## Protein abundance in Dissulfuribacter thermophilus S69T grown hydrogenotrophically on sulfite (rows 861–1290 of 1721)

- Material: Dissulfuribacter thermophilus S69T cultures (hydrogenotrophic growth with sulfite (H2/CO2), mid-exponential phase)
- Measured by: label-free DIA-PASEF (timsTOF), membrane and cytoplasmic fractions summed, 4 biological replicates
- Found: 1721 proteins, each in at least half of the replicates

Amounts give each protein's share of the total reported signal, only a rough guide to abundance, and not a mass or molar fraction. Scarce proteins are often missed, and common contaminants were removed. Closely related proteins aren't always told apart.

symbol,protein_name,abundance (ppm),seen_in
DBT_0598,Universal stress protein,85,4/4
DBT_0665,Type IV pilus biogenesis protein PilO,85,4/4
DBT_1892,Multi-sensor hybrid histidine kinase,84,4/4
fmt,Methionyl-tRNA formyltransferase,84,4/4
DBT_1924,DUF1232 domain-containing protein,84,4/4
DBT_0892,"Signal peptide peptidase SppA, 36K type",84,4/4
DBT_0533,Cyclopropane-fatty-acyl-phospholipid synthase,84,4/4
DBT_0701,"Metallo-beta-lactamase family protein, RNA-specific",84,4/4
def,Peptide deformylase,84,4/4
DBT_0920,Methylenetetrahydrofolate reductase,83,4/4
DBT_1262,Additional component NikL of nickel ECF transporter,83,4/4
DBT_0264,Poly(A) polymerase,82,4/4
DBT_1190,precorrin-2 dehydrogenase,82,4/4
DBT_0538,Acetylspermidine deacetylase,82,4/4
rex,Redox-sensing transcriptional repressor Rex,82,4/4
moaA,"GTP 3',8-cyclase",82,4/4
ispD,2-C-methyl-D-erythritol 4-phosphate cytidylyltransferase,82,4/4
DBT_0909,Flagellar hook-associated protein 1,81,4/4
DBT_1972,BioF2-like acetyltransferase domain-containing protein,81,4/4
DBT_2095,"Hypothetical ATP-binding protein UPF0042, contains P-loop",81,4/4
DBT_1253,Glucose-1-phosphate adenylyltransferase,81,4/4
DBT_0626,Trk system potassium uptake protein TrkA,80,4/4
DBT_1878,3'-to-5' exoribonuclease RNase R,80,4/4
DBT_0504,Isoprenyl transferase,80,4/4
DBT_0763,5-proFAR isomerase,80,4/4
DBT_1528,histidine kinase,80,4/4
DBT_0516,Transporter,80,4/4
DBT_2121,Nuclease (SNase domain-containing protein),80,4/4
DBT_1867,Shikimate kinase,80,4/4
murA,UDP-N-acetylglucosamine 1-carboxyvinyltransferase,80,4/4
DBT_0425,PglZ domain-containing protein,80,4/4
DBT_2439,N-Acetylneuraminate cytidylyltransferase,79,4/4
DBT_1229,4-hydroxybenzoate polyprenyltransferase,79,4/4
ligA,DNA ligase,79,4/4
DBT_1074,Lipoprotein,79,4/4
DBT_1401,Uncharacterized protein,79,4/4
DBT_2092,RNA polymerase sigma-54 factor RpoN,79,4/4
DBT_1497,Damage-control phosphatase ARMT1-like metal-binding domain-containing protein,79,4/4
DBT_0487,Colicin V production protein,78,4/4
aroD,3-dehydroquinate dehydratase,78,4/4
DBT_1323,"CoB--CoM heterodisulfide reductase, subunit A",78,4/4
DBT_0486,"Phenylacetic acid degradation protein PaaD, thioesterase",78,4/4
DBT_1300,"Putative regulatory protein, FmdB family",78,4/4
DBT_2167,Lipoprotein releasing system transmembrane protein LolE,78,4/4
dacA,Diadenylate cyclase,78,4/4
DBT_1122,"Alpha,alpha-trehalose-phosphate synthase (UDP-forming)",78,4/4
DBT_0357,Uncharacterized protein,78,4/4
bioB,Biotin synthase,78,4/4
DBT_0404,3-oxoacyl-[acyl-carrier protein] reductase,77,4/4
DBT_2091,"Lipopolysaccharide ABC transporter, ATP-binding protein LptB",77,4/4
nrdR,Transcriptional repressor NrdR,76,4/4
DBT_1011,"Fumarate hydratase class I, aerobic",76,4/4
DBT_1660,"dTDP-glucose 4,6-dehydratase",76,4/4
DBT_1318,Hydrogenase maturation protease,76,4/4
lpxB,Lipid-A-disaccharide synthase,76,4/4
DBT_0348,"Putative transcriptional regulator, merR family",76,4/4
DBT_1873,Translation elongation factor P Lys34:lysine transferase,76,4/4
DBT_2013,histidine kinase,76,4/4
DBT_1358,O-acetylhomoserine sulfhydrylase,76,4/4
DBT_2065,Cell division protein FtsK,76,4/4
DBT_2217,nicotinamidase,76,4/4
DBT_1100,Ferric uptake regulation protein FUR,76,4/4
DBT_1248,Sigma-54 dependent DNA-binding response regulator,75,4/4
DBT_1173,Temperature sensitive supressor-like protein,75,4/4
DBT_2216,Nicotinate phosphoribosyltransferase,75,4/4
DBT_0008,"Transcriptional regulator, Fis family",75,4/4
DBT_1027,Response regulator of zinc sigma-54-dependent two-component system,75,4/4
DBT_2417,Flagellar hook-associated protein 2,75,4/4
rpmC,Large ribosomal subunit protein uL29,75,4/4
DBT_0716,"6-carboxy-5,6,7,8-tetrahydropterin synthase",75,4/4
DBT_1659,dTDP-4-dehydrorhamnose reductase,74,4/4
murG,UDP-N-acetylglucosamine--N-acetylmuramyl-(pentapeptide) pyrophosphoryl-undecaprenol N-acetylglucosamine transferase,74,4/4
DBT_1915,DUF2493 domain-containing protein,74,4/4
DBT_1496,Magnesium and cobalt transport protein CorA,74,4/4
DBT_1387,Uncharacterized protein,74,4/4
DBT_0917,FlgO domain-containing protein,74,4/4
DBT_1111,Peptidyl-tRNA hydrolase,74,4/4
ftsZ,Cell division protein FtsZ,74,4/4
DBT_2462,Phosphonate ABC transporter phosphate-binding periplasmic component,74,4/4
DBT_0891,Integration host factor beta subunit,74,4/4
DBT_1618,Potassium channel protein,73,4/4
DBT_1575,Type II secretion system protein GspC N-terminal domain-containing protein,73,4/4
DBT_0216,Uncharacterized protein,73,4/4
DBT_1683,HIT family hydrolase,72,4/4
DBT_1376,Phosphoenolpyruvate-protein phosphotransferase,72,4/4
DBT_1619,Inner membrane protein YgaP-like transmembrane domain-containing protein,72,4/4
mtaD,5-methylthioadenosine/S-adenosylhomocysteine deaminase,72,4/4
dtd,D-aminoacyl-tRNA deacylase,71,4/4
DBT_0405,Deoxyguanosinetriphosphate triphosphohydrolase-like protein,71,4/4
DBT_1123,PBS lyase HEAT domain protein repeat-containing protein,71,4/4
DBT_2038,Nitroreductase,71,4/4
DBT_2186,Chemotaxis protein CheX,71,4/4
folE2,GTP cyclohydrolase FolE2,70,4/4
DBT_0521,Cell division protein FtsX,70,4/4
truB,tRNA pseudouridine synthase B,70,4/4
DBT_1824,Peptidyl-prolyl cis-trans isomerase,70,4/4
DBT_0144,Hydrogenase maturation protease,70,4/4
DBT_1095,5'-nucleotidase,70,4/4
DBT_0748,Nitrogen regulation protein NtrX,70,4/4
DBT_0863,Chromosome (Plasmid) partitioning protein ParB,70,4/4
DBT_1938,"Peroxide stress regulator PerR, FUR family",69,4/4
DBT_0158,Selenocysteine lyase,69,4/4
DBT_0890,Translation factor Sua5,69,4/4
rsmH,Ribosomal RNA small subunit methyltransferase H,69,4/4
DBT_0371,Nucleoid-associated protein DBT_0371,69,4/4
DBT_0201,Dinitrogenase iron-molybdenum cofactor biosynthesis domain-containing protein,69,4/4
DBT_0844,DUF177 domain-containing protein,69,4/4
DBT_1821,dihydropteroate synthase,69,4/4
queC,7-cyano-7-deazaguanine synthase,69,4/4
mfd,Transcription-repair-coupling factor,69,4/4
prfB,Peptide chain release factor 2,68,4/4
DBT_1705,Lipoprotein releasing system ATP-binding protein LolD,68,4/4
DBT_0273,MEMO1 family protein DBT_0273,68,4/4
DBT_0725,16S rRNA (cytosine(967)-C(5))-methyltransferase,68,4/4
DBT_0797,"2,3,4,5-tetrahydropyridine-2,6-dicarboxylate N-acetyltransferase",68,4/4
DBT_1472,Radical SAM domain protein,67,4/4
DBT_0329,Response regulator,67,4/4
DBT_0270,Radical SAM domain protein,67,4/4
DBT_0647,N-methylhydantoinase B,67,4/4
DBT_2438,6-hydroxymethylpterin diphosphokinase MptE-like domain-containing protein,67,4/4
hemA,Glutamyl-tRNA reductase,67,4/4
DBT_1577,Type IV pilus biogenesis protein PilM,67,4/4
DBT_1082,CobN component of cobalt chelatase involved in B12 biosynthesis,66,4/4
tatA,Sec-independent protein translocase protein TatA,66,4/4
DBT_0168,Diguanylate cyclase/phosphodiesterase (GGDEF & EAL domains) with PAS/PAC sensor(S),66,4/4
DBT_0661,Putative nickel-responsive regulator,66,4/4
DBT_2213,"Type I secretion outer membrane protein, TolC",66,4/4
DBT_0862,Chromosome (Plasmid) partitioning protein ParA,66,4/4
nth,Endonuclease III,66,4/4
DBT_1216,Hydroxyacylglutathione hydrolase,66,4/4
moaC,Cyclic pyranopterin monophosphate synthase,66,4/4
DBT_0120,Vitamin K epoxide reductase domain-containing protein,66,4/4
DBT_1432,Putative membrane protein,66,4/4
tsaD,tRNA N6-adenosine threonylcarbamoyltransferase,65,4/4
DBT_2118,CBS domain protein,65,4/4
DBT_0783,Arsenical resistance operon repressor,65,4/4
DBT_2292,Secondary thiamine-phosphate synthase enzyme,65,4/4
DBT_2066,Cytoplasmic axial filament protein CafA and Ribonuclease G,65,4/4
DBT_1993,"UDP-N-acetylglucosamine 4,6-dehydratase",65,4/4
ddl,D-alanine--D-alanine ligase,65,4/4
DBT_0591,Putative signal-transduction protein containing cAMP-binding and CBS domains,65,4/4
DBT_0518,histidine kinase,64,4/4
murC,UDP-N-acetylmuramate--L-alanine ligase,64,4/4
DBT_1761,F-box domain-containing protein,64,4/4
DBT_0617,Probable membrane transporter protein,64,4/4
DBT_0813,"Glycosyl transferase, group 1 family protein",63,4/4
DBT_0418,"RND efflux system, membrane fusion protein CmeA",63,4/4
DBT_0593,SAM-dependent methyltransferase,63,4/4
DBT_1494,tRNA m5C48-49 methylase,63,4/4
DBT_0548,Chemotaxis regulator-transmits chemoreceptor signals to flagelllar motor components CheY,63,4/4
DBT_0282,Riboflavin biosynthesis protein,63,4/4
DBT_0559,Flagellar motor switch protein FliN,63,4/4
DBT_0127,protein-secreting ATPase,63,4/4
ftsE,Cell division ATP-binding protein FtsE,63,4/4
DBT_2044,Uncharacterized protein,63,4/4
DBT_1221,Flagellar Assembly Protein A N-terminal region domain-containing protein,62,4/4
DBT_0781,Putative deoxyribonuclease YcfH,62,4/4
DBT_1113,DUF4398 domain-containing protein,62,4/4
DBT_2184,BFN domain-containing protein,62,4/4
DBT_1389,Uncharacterized protein,62,4/4
DBT_1330,Uncharacterized protein,62,4/4
DBT_0057,Chloride channel protein,61,4/4
DBT_1057,Methyltransferase domain-containing protein,61,4/4
DBT_2440,Radical SAM domain protein,61,4/4
DBT_2000,Outer membrane protein,61,4/4
DBT_2436,"Molybdopterin oxydoreductase, catalytic subunit A",61,4/4
DBT_2215,Nucleoside triphosphate pyrophosphohydrolase MazG,61,4/4
DBT_2299,Type IV fimbrial biogenesis protein PilY1,61,4/4
DBT_1466,Cobalt-precorrin-4 C11-methyltransferase,61,4/4
DBT_1493,Uncharacterized protein,61,4/4
DBT_1893,ADP-ribose pyrophosphatase,61,4/4
DBT_2345,Lipid A biosynthesis lauroyl acyltransferase,61,4/4
murE,"UDP-N-acetylmuramoyl-L-alanyl-D-glutamate--2,6-diaminopimelate ligase",61,4/4
murD,UDP-N-acetylmuramoylalanine--D-glutamate ligase,60,4/4
DBT_1966,"UDP-N-acetylglucosamine 4,6-dehydratase",60,4/4
DBT_1684,DNA 3'-5' helicase,60,4/4
coaD,Phosphopantetheine adenylyltransferase,60,4/4
DBT_1838,Adenine-specific DNA methylase containing a Zn-ribbon,60,4/4
DBT_2062,CO dehydrogenase accessory protein CooC (Nickel insertion),60,4/4
DBT_1519,"D,D-heptose 1,7-bisphosphate phosphatase",59,4/4
DBT_1789,"Ribonucleotide reductase of class III (Anaerobic), large subunit",59,4/4
DBT_2088,3-deoxy-D-manno-octulosonate 8-phosphate phosphatase KdsC,59,4/4
DBT_1366,2-iminoacetate synthase ThiH,59,4/4
DBT_1956,Diguanylate cyclase/phosphodiesterase (GGDEF & EAL domains) with PAS/PAC sensor(S),59,4/4
DBT_0474,RND multidrug efflux transporter,59,4/4
DBT_2132,Lipoprotein B,59,4/4
DBT_1573,Uncharacterized protein,59,4/4
DBT_1284,Iron dicitrate transport regulator FecR,59,4/4
DBT_0497,Chemotaxis protein CheX,58,4/4
DBT_0756,"RNA 2',3'-cyclic phosphodiesterase",58,4/4
DBT_0361,Zn-dependent protease with chaperone function,58,4/4
DBT_0387,Response regulator receiver protein,58,4/4
DBT_0707,Glucosamine-1-phosphate N-acetyltransferase,58,4/4
DBT_1679,Response regulator of zinc sigma-54-dependent two-component system,58,4/4
DBT_2131,TIGR00725 family protein,58,4/4
DBT_0476,Outer membrane protein,58,4/4
DBT_0121,Prepilin-type N-terminal cleavage/methylation domain-containing protein,57,4/4
DBT_1912,histidine kinase,57,4/4
DBT_2328,Tetrathionate reductase subunit B,57,4/4
DBT_0488,DUF2250 domain-containing protein,57,4/4
DBT_0924,DNA-directed DNA polymerase,56,4/4
DBT_0274,Small-conductance mechanosensitive channel,56,4/4
DBT_0923,Signal peptidase-like protein,56,4/4
kdsA,2-dehydro-3-deoxyphosphooctonate aldolase,56,4/4
DBT_2014,Response regulator,56,4/4
mqnD,"1,4-dihydroxy-6-naphtoate synthase",56,4/4
DBT_1260,Additional periplasmic component NikK of nickel ECF transporter,56,4/4
DBT_1044,Uncharacterized protein,56,4/4
polA,DNA polymerase I,55,4/4
DBT_1311,MinD superfamily P-loop ATPase containing an inserted ferredoxin domain,55,4/4
DBT_0575,Ferredoxin,55,4/4
DBT_0426,DUF1156 domain-containing protein,55,4/4
DBT_0545,DUF2802 domain-containing protein,55,4/4
DBT_1601,Glucose-1-phosphate thymidylyltransferase,55,4/4
DBT_0043,histidine kinase,54,4/4
DBT_2108,Manganese transport regulator,54,4/4
DBT_1954,Response regulator of zinc sigma-54-dependent two-component system,54,4/4
DBT_1609,Multi-heme cytochrome,54,4/4
DBT_1566,CDP-diacylglycerol--serine O-phosphatidyltransferase,54,4/4
bioD,ATP-dependent dethiobiotin synthetase BioD,54,4/4
DBT_1062,tRNA (Guanine37-N1)-methyltransferase,54,4/4
DBT_2441,UDP-N-acetylglucosamine 2-epimerase,54,4/4
DBT_1320,"CoB--CoM heterodisulfide reductase, subunit C",54,4/4
proB,Glutamate 5-kinase,54,4/4
DBT_2081,AsmA-like C-terminal region domain-containing protein,54,4/4
DBT_1505,Nitroreductase domain-containing protein,53,4/4
DBT_0589,Sodium:solute symporter associated protein,53,4/4
DBT_2042,"Lead, cadmium, zinc and mercury transporting P-type ATPase",53,4/4
DBT_1397,"TRAP dicarboxylate transporter, DctQ subunit",53,4/4
DBT_0099,Beta-lactamase family protein,53,4/4
DBT_1316,Phosphate-binding protein,53,4/4
DBT_1049,"Zinc ABC transporter, ATP-binding protein ZnuC",53,4/4
DBT_0428,Helicase,53,4/4
truA,tRNA pseudouridine synthase A,53,4/4
DBT_0459,Chromosome (Plasmid) partitioning protein ParA,53,4/4
DBT_1622,Sigma-54 dependent response regulator,53,4/4
DBT_1411,"Glycolate oxidase, subunit GlcD",52,4/4
DBT_1781,Polysaccharide deacetylase,52,4/4
DBT_0658,Uncharacterized protein,52,4/4
DBT_1257,Putative transcriptional regulator,52,4/4
rimO,Ribosomal protein uS12 methylthiotransferase RimO,51,4/4
DBT_1362,Cysteine synthase,51,4/4
DBT_1239,Uncharacterized protein,51,4/4
hrcA,Heat-inducible transcription repressor HrcA,51,4/4
panC,Pantothenate synthetase,51,4/4
gatC,Aspartyl/glutamyl-tRNA(Asn/Gln) amidotransferase subunit C,51,4/4
DBT_2109,Zinc finger/thioredoxin putative domain-containing protein,51,4/4
DBT_2073,histidine kinase,51,4/4
DBT_1238,Cytochrome c family protein,51,4/4
DBT_1217,ATP-dependent helicase hrpA,51,4/4
DBT_1896,Type II secretion system protein GspC N-terminal domain-containing protein,50,4/4
DBT_0824,Uncharacterized protein,50,4/4
DBT_0718,dTTP/UTP pyrophosphatase,50,4/4
DBT_1589,AMMECR1 domain-containing protein,50,4/4
DBT_2129,Purine nucleoside phosphorylase,50,4/4
DBT_1629,3-deoxy-D-manno-octulosonic acid transferase,50,4/4
smc,Chromosome partition protein Smc,50,4/4
DBT_2079,Cytochrome c,49,4/4
priA,Primosomal protein N',49,4/4
DBT_1576,Uncharacterized protein,49,4/4
DBT_0745,peptidoglycan lytic exotransglycosylase,49,4/4
DBT_0047,Fumarylacetoacetate hydrolase family protein,49,4/4
DBT_0825,Cytochrome c family protein,49,4/4
DBT_1172,"Radical SAM, Pyruvate-formate lyase-activating enzyme like",49,4/4
DBT_1151,"Type III restriction-modification enzyme, helicase subunit",49,4/4
DBT_0570,"GTP pyrophosphokinase, (P)ppGpp synthetase I",49,4/4
DBT_1674,Flagellar motor switch protein FliG,48,4/4
DBT_1570,"Membrane protein, Bmp family",48,4/4
DBT_1159,Outer membrane protein,48,4/4
DBT_1039,Cell division protein FtsI,48,4/4
DBT_0167,Diguanylate cyclase,48,4/4
DBT_0298,Radical SAM domain protein,48,4/4
DBT_1643,"Para-aminobenzoate synthase, aminase component",48,4/4
nusB,Transcription antitermination protein NusB,48,4/4
DBT_1087,"ABC-type Co2+ transport system, periplasmic component",48,4/4
DBT_0671,"Cell division protein DivIC (FtsB), stabilizes FtsL against RasP cleavage",47,4/4
hemH,Ferrochelatase,47,4/4
DBT_0493,Octaprenyl-diphosphate synthase,47,4/4
DBT_1302,Fe-S oxidoreductase,47,4/4
DBT_1240,Ribosomal protein S6 glutaminyl transferase,47,4/4
DBT_1513,O-antigen polymerase,47,4/4
DBT_1193,Alanine racemase,47,4/4
DBT_0753,Nickel insertion protein,47,4/4
DBT_2242,RecD-like DNA helicase YrrC,46,4/4
DBT_0823,ATP-dependent DNA helicase UvrD/PcrA,46,4/4
mltG,Endolytic murein transglycosylase,46,4/4
DBT_2359,Threonyl-tRNA synthetase editing domain-containing protein,46,4/4
DBT_0526,Putative periplasmic protein,46,4/4
DBT_1527,3-deoxy-D-manno-octulosonic acid transferase,46,4/4
DBT_1285,Iron dicitrate transport regulator FecR,46,4/4
lpxC,UDP-3-O-acyl-N-acetylglucosamine deacetylase,46,4/4
DBT_1340,Radical SAM domain protein,46,4/4
radA,DNA repair protein RadA,46,4/4
dnaA,Chromosomal replication initiator protein DnaA,46,4/4
DBT_2140,Biopolymer transport protein ExbD/TolR,45,4/4
DBT_1281,Deoxyguanosinetriphosphate triphosphohydrolase,45,4/4
trmJ,tRNA (cytidine/uridine-2'-O-)-methyltransferase TrmJ,45,4/4
DBT_0217,Two-component response regulator,45,4/4
DBT_1171,Chemotaxis protein CheD,45,4/4
DBT_0067,Octaprenyl diphosphate synthase,45,4/4
DBT_0258,Putative signal transduction protein,45,4/4
DBT_1247,histidine kinase,44,4/4
DBT_0992,PpiC domain-containing protein,44,4/4
DBT_0561,Flagellar protein FliL,44,4/4
plsY,Glycerol-3-phosphate acyltransferase,44,4/4
DBT_0314,YbbM seven transmembrane helix protein,44,3/4
DBT_0111,SAM-dependent methyltransferase,44,4/4
DBT_1510,"Glycosyl transferase, group 1",44,4/4
mutL,DNA mismatch repair protein MutL,44,4/4
rbfA,Ribosome-binding factor A,44,4/4
DBT_1872,histidine kinase,44,4/4
DBT_1433,Permease YjgP/YjgQ family protein,44,4/4
DBT_2405,Uncharacterized protein,44,4/4
DBT_2204,"Thiosulfate sulfurtransferase, rhodanese",43,4/4
thiL,Thiamine-monophosphate kinase,43,4/4
DBT_0417,"Transcriptional regulator, TetR family",43,4/4
DBT_1105,Membrane protein,43,4/4
rlmN,Probable dual-specificity RNA methyltransferase RlmN,43,4/4
DBT_1465,Cobalt-precorrin-6y C5-methyltransferase,43,4/4
DBT_0904,Flagella basal body P-ring formation protein FlgA,43,4/4
DBT_1157,Multidrug efflux pump subunit AcrB,43,4/4
rnc,Ribonuclease 3,43,4/4
dnaX,DNA polymerase III subunit gamma/tau,42,4/4
DBT_2034,Selenocysteine-specific translation elongation factor,42,4/4
DBT_1569,histidine kinase,42,4/4
DBT_0275,histidine kinase,42,4/4
DBT_1053,Cell division initiation protein DivIVA,42,4/4
kdsB,3-deoxy-manno-octulosonate cytidylyltransferase,42,4/4
DBT_1762,Cytokinin riboside 5'-monophosphate phosphoribohydrolase,42,4/4
DBT_0328,histidine kinase,42,4/4
DBT_2237,Lipoprotein,42,4/4
DBT_0809,"Glycosyl transferase, group 2 family protein",42,4/4
DBT_0995,ATP-dependent DNA helicase RecG-related protein,42,4/4
DBT_0560,Flagellar motor switch protein FliM,41,4/4
aat,Leucyl/phenylalanyl-tRNA--protein transferase,41,4/4
DBT_2227,"Putative regulatory protein, FmdB family",41,4/4
DBT_1383,CBS domain protein,41,4/4
DBT_1407,Ribokinase,41,4/4
DBT_2171,Glycosyltransferase RgtA/B/C/D-like domain-containing protein,41,4/4
DBT_1834,Helicase (Snf2/Rad54 family),41,4/4
DBT_0243,"Peptidase, M48 family",41,4/4
rlmH,Ribosomal RNA large subunit methyltransferase H,41,4/4
nadK,NAD kinase,41,4/4
DBT_0773,Copper resistance protein B,40,4/4
infA,Translation initiation factor IF-1,40,4/4
DBT_0568,Xylose isomerase-like TIM barrel domain-containing protein,40,4/4
DBT_0141,[NiFe] hydrogenase metallocenter assembly protein HypC,40,4/4
DBT_2139,"Ferric siderophore transport system, periplasmic binding protein TonB",40,4/4
DBT_2160,HDIG domain protein,40,4/4
dksA,RNA polymerase-binding transcription factor DksA,40,4/4
DBT_0871,Uncharacterized protein,40,4/4
DBT_1760,"Two component, sigma54 specific, transcriptional regulator, Fis family",40,4/4
DBT_0537,PilZ domain-containing protein,40,4/4
DBT_1287,GAF domain protein,40,4/4
tgt,Queuine tRNA-ribosyltransferase,40,4/4
DBT_1512,"Alpha-1,4-N-acetylgalactosamine transferase PglH",40,4/4
mraY,Phospho-N-acetylmuramoyl-pentapeptide-transferase,40,4/4
DBT_0022,Type IV fimbrial assembly protein PilC,40,4/4
DBT_1636,Malate permease,40,4/4
DBT_2272,Universal stress protein UspA,39,4/4
murF,UDP-N-acetylmuramoyl-tripeptide--D-alanyl-D-alanine ligase,39,4/4
DBT_0238,RNA:NAD 2'-phosphotransferase,39,4/4
DBT_0678,"Adenosine deaminase, alternative form",39,4/4
DBT_0126,Type IV fimbrial assembly protein PilC,39,4/4
DBT_1158,Membrane fusion protein of RND family multidrug efflux pump,39,4/4
DBT_1996,Protochlamydia outer membrane protein domain-containing protein,39,4/4
DBT_0123,General secretion pathway protein H,39,4/4
DBT_0085,Flagellar hook-length control protein-like C-terminal domain-containing protein,39,4/4
DBT_2364,DUF106 domain-containing protein,39,4/4
uvrC,UvrABC system protein C,39,4/4
DBT_0133,Fe-S oxidoreductase,39,4/4
DBT_1026,histidine kinase,39,4/4
trmH,tRNA (guanosine(18)-2'-O)-methyltransferase,39,3/4
DBT_1169,Exodeoxyribonuclease III,38,4/4
DBT_0633,Aminotransferase,38,4/4
DBT_0562,D-glycero-beta-D-manno-heptose 1-phosphate adenylyltransferase,38,4/4
DBT_1571,Diguanylate cyclase (GGDEF domain),38,4/4
cheD,Probable chemoreceptor glutamine deamidase CheD,38,4/4
DBT_2329,"Cytochrome c family protein, multiheme",38,4/4
DBT_0976,"ABC transporter, ATP-binding protein",38,4/4
DBT_2105,Pseudouridine synthase,38,4/4
engB,Probable GTP-binding protein EngB,38,4/4
DBT_1415,tRNA-dihydrouridine synthase,38,4/4
DBT_1955,histidine kinase,38,4/4
DBT_1094,Glycolate oxidase iron-sulfur subunit,38,4/4
DBT_1953,"Glycosyl transferase, family 2",37,4/4
DBT_1744,8-amino-7-oxononanoate synthase,37,4/4
DBT_2124,Damage-control phosphatase ARMT1-like metal-binding domain-containing protein,37,4/4
DBT_0896,General secretion pathway protein K,37,4/4
DBT_1071,Ribosomal RNA small subunit methyltransferase E,37,4/4
DBT_1815,Cell division protein FtsQ,37,4/4
DBT_1130,Uncharacterized protein,37,4/4
DBT_1451,Outer membrane protein beta-barrel domain-containing protein,37,4/4
DBT_1806,Cell division protein FtsL,37,4/4
sigA,RNA polymerase sigma factor SigA,37,4/4
DBT_0087,Response regulator receiver,37,4/4
lgt,Phosphatidylglycerol--prolipoprotein diacylglyceryl transferase,37,4/4
DBT_1632,Uncharacterized protein,36,4/4
DBT_0509,"Sodium-dependent transporter, SNF family",36,4/4
DBT_2059,Adenosylcobinamide kinase,36,4/4
mraZ,Transcriptional regulator MraZ,36,4/4
DBT_0849,Oligopeptide transport ATP-binding protein OppF,36,4/4
DBT_1511,"Alpha-1,4-N-acetylgalactosamine transferase PglJ",36,4/4
DBT_0261,"Zinc ABC transporter, periplasmic-binding protein ZnuA",36,4/4
DBT_1189,Heme exporter protein C,36,4/4
xseA,Exodeoxyribonuclease 7 large subunit,36,4/4
DBT_1390,histidine kinase,36,4/4
tmk,Thymidylate kinase,36,4/4
DBT_0489,DUF374 domain-containing protein,36,4/4
DBT_0440,Sodium/hydrogen exchanger,36,4/4
DBT_2413,Lipoprotein,36,4/4
DBT_1461,Cobalt-precorrin-8x methylmutase,36,4/4
DBT_1469,Cobalt-precorrin-3b C17-methyltransferase,35,4/4
DBT_0451,HigB toxin protein,35,3/4
DBT_0770,"Lead, cadmium, zinc and mercury transporting P-type ATPase",35,4/4
mnmA,tRNA-specific 2-thiouridylase MnmA,35,4/4
queA,S-adenosylmethionine:tRNA ribosyltransferase-isomerase,35,4/4
DBT_0332,Putative signal transduction protein,35,4/4
rsmA,Ribosomal RNA small subunit methyltransferase A,35,4/4
DBT_1048,Agmatinase,35,4/4
ruvB,Holliday junction branch migration complex subunit RuvB,35,4/4
DBT_1888,"Fe-S cluster-containing protein, radical SAM superfamily",35,4/4
DBT_0990,Methyl-accepting chemotaxis protein,35,4/4
DBT_0316,YkgJ family cysteine cluster protein,34,4/4
surE,5'-nucleotidase SurE,34,4/4
DBT_0870,"tRNA nucleotidyltransferase, CC-adding",34,4/4
selD,"Selenide, water dikinase",34,4/4
DBT_1973,Putative glycosyl transferase,34,4/4
DBT_0156,SrpA-related protein,34,4/4
DBT_1428,Putative permease,34,4/4